# YLR149C, Uncharacterized protein YLR149C, Saccharomyces cerevisiae [Q99296]

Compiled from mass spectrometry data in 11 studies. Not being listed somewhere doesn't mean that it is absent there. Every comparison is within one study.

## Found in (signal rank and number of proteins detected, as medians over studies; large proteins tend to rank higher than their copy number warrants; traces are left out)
- cultured cells [#2900 of 4300 (2 studies, 2700 to 3100)]

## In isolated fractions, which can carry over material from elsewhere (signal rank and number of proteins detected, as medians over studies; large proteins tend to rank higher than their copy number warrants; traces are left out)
- cultured cells, chromatin [#1300 of 4600 (1 study)]

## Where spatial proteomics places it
- cytosol [yeast cells]

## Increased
- wild-type Saccharomyces cerevisiae cells grown in SCD medium | tunicamycin (4 h) vs untreated | quantified only in WT tunicamycin 4 h (n=4)
- wild-type Saccharomyces cerevisiae cells grown in SCD medium | tunicamycin (4 h) vs untreated, in rpn4 deletion cells | quantified only in rpn4 tunicamycin 4 h (n=4)
- formaldehyde cross-linked total lysate (low-speed clarified) of Saccharomyces cerevisiae cells expressing Myc-tagged Tpk3 | heat stress (39 C) vs unstressed | quantified only in heat stress (n=3)
- whole-cell homogenate of Saccharomyces cerevisiae (strain SSY122) cells grown in SCD medium | 2 ug/ml tunicamycin (3 h) vs untreated | quantified only in tunicamycin (n=3)
- Saccharomyces cerevisiae cells | gid9 deletion vs wild type, both on ethanol | 23-fold (n=4)

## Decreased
- Saccharomyces cerevisiae cells | 2 h recovery vs YPE growth, wild type | 3.5-fold (n=3)
- clarified lysate of Saccharomyces cerevisiae BY4742 cells from log-phase culture | desiccated and rehydrated soluble fraction vs total lysate | 2.6-fold (n=3)

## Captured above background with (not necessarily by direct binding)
- anti-HA pull-downs from Saccharomyces cerevisiae cell lysates | HA-PUB1 WT pull-down vs background control pull-down | 4.8-fold (n=5)
- anti-HA pull-downs from Saccharomyces cerevisiae cells grown on ethanol | HA-Gid11 pull-down vs untagged control, cells grown on ethanol | 3300-fold (n=4)
- anti-HA pull-downs from Saccharomyces cerevisiae cells grown on ethanol | HA-Gid1 pull-down vs untagged control, cells grown on ethanol | quantified only in Gid1 ethanol (n=4)
- anti-HA pull-downs from Saccharomyces cerevisiae cells grown on ethanol | HA-Gid7 pull-down vs untagged control, cells grown on ethanol | quantified only in Gid7 ethanol (n=4)

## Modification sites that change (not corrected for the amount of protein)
- S483 phosphorylation (Q99296): Saccharomyces cerevisiae cells grown in synthetic dextrose complete medium | rapamycin for 1 h vs untreated, in npr1 deletion cells | 2-fold higher (n=3)
- S651 phosphorylation (Q99296): Saccharomyces cerevisiae cells grown in synthetic dextrose complete medium | rapamycin for 1 h vs untreated, in npr1 deletion cells | 2.6-fold higher (n=3)
- S651 phosphorylation (Q99296): Saccharomyces cerevisiae wild-type cells grown in synthetic dextrose complete medium | nitrogen starvation vs exponential growth, wild type | 1.6-fold higher (n=6)
- S667 phosphorylation (Q99296): Saccharomyces cerevisiae wild-type cells grown in synthetic dextrose complete medium | nitrogen starvation vs exponential growth, wild type | 1.9-fold lower (n=6)
- S723 phosphorylation (Q99296): Saccharomyces cerevisiae wild-type cells grown in synthetic dextrose complete medium | nitrogen starvation vs exponential growth, wild type | 2.7-fold lower (n=6)
- S89 phosphorylation (Q99296): Saccharomyces cerevisiae cells grown in synthetic dextrose complete medium | rapamycin for 1 h vs untreated, in npr1 deletion cells | 2.2-fold higher (n=3)
- T646 phosphorylation (Q99296): Saccharomyces cerevisiae cells grown in synthetic dextrose complete medium | rapamycin for 1 h vs untreated, in npr1 deletion cells | 2.7-fold higher (n=3)